aspS (Aspartate--tRNA ligase) in Escherichia coli [P21889]

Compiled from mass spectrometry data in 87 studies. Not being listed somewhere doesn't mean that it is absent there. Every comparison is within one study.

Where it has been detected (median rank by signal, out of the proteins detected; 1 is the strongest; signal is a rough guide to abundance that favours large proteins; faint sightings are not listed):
• cultured cells (Escherichia coli with Escherichia virus T7); rank 100 of 2700 (1 study)
• cultured cells (Escherichia coli with Piromyces finnis); rank 85 of 1600 (1 study)
• bdelloplasts (Escherichia coli with Bdellovibrio bacteriovorus); rank 64 of 670 (1 study)
• cultured cells (Escherichia coli with Eggerthella lenta); rank 160 of 1300 (1 study)
• cultured cells; rank 170 of 1600 (73 studies, middle half 120 to 240)
• adhered cells; rank 150 of 1000 (1 study)
• cultured cells (Escherichia coli with Escherichia phage hildybeyeler); rank 320 of 2400 (1 study)
• biofilm; rank 360 of 2100 (2 studies, 290 to 430)
• SNU-C5 cells (Homo sapiens with Escherichia coli); rank 3700 of 9100 (1 study)

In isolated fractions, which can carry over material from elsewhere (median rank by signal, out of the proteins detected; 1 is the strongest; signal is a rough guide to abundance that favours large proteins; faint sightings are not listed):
• culture medium (Escherichia phage lambda with Escherichia coli); rank 88 of 1500 (1 study)
• cultured cells, 20S particles; rank 100 of 1100 (1 study)
• cultured cells, OOPS interphase; rank 100 of 1100 (1 study)
• cultured cells, 30S ribosomal particles; rank 110 of 1000 (1 study)
• cultured cells, soluble high molecular weight fraction; rank 170 of 1800 (1 study)
• cultured cells, Tris-soluble fraction; rank 120 of 830 (1 study)
• cultured cells, 40S particles; rank 180 of 1000 (1 study)
• cultured cells, soluble fraction; rank 260 of 2100 (1 study)
• cultured cells, inclusion bodies; rank 240 of 1100 (1 study)
• cultured cells, 50S ribosomal particles; rank 240 of 860 (1 study)
• cultured cells, insoluble fraction; rank 320 of 1500 (2 studies, 190 to 450)
• cultured cells, membrane vesicles, gradient fraction 10; rank 330 of 1100 (1 study)
• cultured cells, membrane vesicles; rank 410 of 1500 (1 study)
• cultured cells, protein aggregates; rank 570 of 2400 (1 study)
• cultured cells, membrane vesicles, gradient fraction 8; rank 530 of 2000 (1 study)
• cultured cells, membrane vesicles, gradient fraction 11; rank 540 of 1900 (1 study)

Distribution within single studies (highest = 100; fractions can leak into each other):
• fractions of cultured cells: Tris-soluble fraction 100, Tris/Triton X-100-soluble fraction 2

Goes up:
• 90 min outgrowth vs stationary phase (0 min), in Escherichia coli K-12 cells growing in LB: 1.7× (n=2)
• glucose plus casamino acids vs glucose only, strain LY177, in Escherichia coli cells grown in M9 minimal medium: 2× (n=3)
• EPEC-1 TirAA infection (2 h) vs uninfected, in human SNU-C5 colorectal cancer cells: 37× (n=2)

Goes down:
• strain LY177 vs strain BW25113, both in glucose, in Escherichia coli cells grown in M9 minimal medium: 1.6× (n=3)

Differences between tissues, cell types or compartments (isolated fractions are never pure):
• Tris/Triton X-100-soluble fraction vs Tris-soluble fraction, in Escherichia coli K-12 MG1655 cells grown in LB to early stationary phase: 40× lower (n=3)
• outer membrane vesicles vs parent whole bacteria, in Escherichia coli cultured cells: 10× lower (n=3)